**LOC100780731 Uncharacterized protein in Glycine max [C6T871]**

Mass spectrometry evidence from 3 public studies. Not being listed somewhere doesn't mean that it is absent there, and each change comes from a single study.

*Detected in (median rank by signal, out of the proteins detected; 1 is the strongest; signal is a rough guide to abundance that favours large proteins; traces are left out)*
alternative protein food — no. 350 of 4300 (1 study)
miso (microbial community with Glycine max) — no. 200 of 1200 (1 study)
tofu — no. 340 of 1300 (1 study)
tempeh (microbial community with Glycine max) — no. 600 of 1100 (1 study)
seed — no. 1200 of 3500 (1 study)